## LOC100787076 – ENTH domain-containing protein, Glycine max [I1K8U2]

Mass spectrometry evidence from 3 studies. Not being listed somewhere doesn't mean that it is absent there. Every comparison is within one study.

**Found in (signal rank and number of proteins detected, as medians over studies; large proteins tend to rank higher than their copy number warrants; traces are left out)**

leaf: rank 1400 of 7200 (1 study)
root: rank 1700 of 5500 (1 study)
radicle: rank 2100 of 3100 (1 study)